Trypanosoma cruzi C4B63_4g422 (Kinesin-like protein) [A0A2V2VYJ2]

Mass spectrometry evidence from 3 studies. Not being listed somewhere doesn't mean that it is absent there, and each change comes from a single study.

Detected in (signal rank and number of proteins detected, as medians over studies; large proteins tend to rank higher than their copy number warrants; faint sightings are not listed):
• cultured cells (Trypanosoma cruzi with Rattus norvegicus) — #80 of 3100 (1 study)
• trypomastigotes — #270 of 2300 (1 study)
• cultured cells — #570 of 3200 (1 study)

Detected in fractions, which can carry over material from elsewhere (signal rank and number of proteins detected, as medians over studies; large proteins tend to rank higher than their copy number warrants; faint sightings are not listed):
• cultured cells, soluble fraction — #450 of 2000 (1 study)

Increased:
• metacyclic trypomastigotes vs epimastigotes — Trypanosoma cruzi Sylvio X10 metacyclic trypomastigotes purified from culture vs Trypanosoma cruzi Sylvio X10 epimastigotes from axenic culture — 2.6× (n=4)
• amastigotes vs epimastigotes — Trypanosoma cruzi Sylvio X10 amastigotes purified from infected H9-C2 cardiomyocyte cultures vs Trypanosoma cruzi Sylvio X10 epimastigotes from axenic culture — 4.4× (n=4)
• cell-derived trypomastigotes vs epimastigotes — Trypanosoma cruzi Sylvio X10 cell culture-derived trypomastigotes from infected H9-C2 cardiomyocyte cultures vs Trypanosoma cruzi Sylvio X10 epimastigotes from axenic culture — 1.7× (n=4)